## OsPBA1 – Proteasome subunit beta in Oryza sativa

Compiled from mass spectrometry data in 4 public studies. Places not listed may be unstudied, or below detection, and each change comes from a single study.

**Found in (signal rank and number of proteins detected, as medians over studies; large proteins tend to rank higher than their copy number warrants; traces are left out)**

- seedling [no. 440 of 4200 (1 study)]
- shoot (Oryza sativa with Rhizoctonia solani) [no. 460 of 4300 (1 study)]
- shoot [no. 470 of 4300 (1 study)]
- leaf [no. 3900 of 8200 (2 studies, 2400 to 5300)]

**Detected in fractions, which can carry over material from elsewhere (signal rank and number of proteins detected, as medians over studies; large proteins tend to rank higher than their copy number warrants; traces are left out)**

- shoot, extracellular vesicles [no. 840 of 3900 (1 study)]
- shoot, extracellular vesicles (Oryza sativa with Rhizoctonia solani) [no. 950 of 3300 (1 study)]